== BT_4214 (Hydrolase of the alpha/beta superfamily) in Bacteroides thetaiotaomicron ==

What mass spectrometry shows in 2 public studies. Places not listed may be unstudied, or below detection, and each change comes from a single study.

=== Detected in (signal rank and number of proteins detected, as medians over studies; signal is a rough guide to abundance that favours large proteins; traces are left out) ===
• cultured cells  rank 1400 of 2200 (1 study)

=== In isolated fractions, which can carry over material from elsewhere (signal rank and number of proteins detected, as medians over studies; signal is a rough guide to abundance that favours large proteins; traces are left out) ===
• cultured cells, membranes  rank 820 of 3200 (1 study)

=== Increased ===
• whole cells of Bacteroides thetaiotaomicron VPI-5482; BT1221 (G6PDH) deletion vs wild type: 3.5-fold (n=6)
• whole cells of Bacteroides thetaiotaomicron VPI-5482; rokA (glucokinase) deletion vs wild type: 3-fold (n=5)
• whole cells of Bacteroides thetaiotaomicron VPI-5482; rokA deletion in ppGpp0 background vs ppGpp0 alone: 2.3-fold (n=6)

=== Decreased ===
• whole cells of Bacteroides thetaiotaomicron VPI-5482; ppGpp0 in rokA deletion vs rokA deletion alone: 1.6-fold (n=5)